**Dennd11 DENN domain-containing protein 11, Rattus norvegicus**

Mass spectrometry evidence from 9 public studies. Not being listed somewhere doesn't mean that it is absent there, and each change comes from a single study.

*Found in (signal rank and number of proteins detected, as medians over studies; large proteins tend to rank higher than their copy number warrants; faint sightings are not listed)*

  cultured neuronal cells — #2200 of 6300 (1 study)
  INS-1E cells — #3500 of 10000 (1 study)
  INS-1 832/13 cells — #2200 of 3200 (1 study)
  hippocampus — #4300 of 8500 (2 studies, 3500 to 5100)
  spinal cord — #3800 of 6000 (2 studies, 3400 to 4200)
  neurointermediate lobe of pituitary — #5200 of 7800 (1 study)

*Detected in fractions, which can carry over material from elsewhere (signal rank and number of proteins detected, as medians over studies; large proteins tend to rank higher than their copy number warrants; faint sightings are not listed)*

  INS-1E cells, membranes — #2000 of 9300 (1 study)
  L6 myoblasts, membranes — #1800 of 6200 (1 study)
  INS-1E cells, nucleus — #2300 of 9300 (1 study)

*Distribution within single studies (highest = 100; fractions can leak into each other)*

  fractions of INS-1E cells: membranes 100, nucleus 89, whole 50, cytoplasm 14

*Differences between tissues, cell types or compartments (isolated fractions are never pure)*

  cytoplasm vs total lysate — Rattus norvegicus INS-1E cells — 4.3-fold lower (n=3)
  membrane fraction vs total lysate — Rattus norvegicus INS-1E cells — 1.7-fold higher (n=3)
  nucleus vs total lysate — Rattus norvegicus INS-1E cells — 1.7-fold higher (n=3)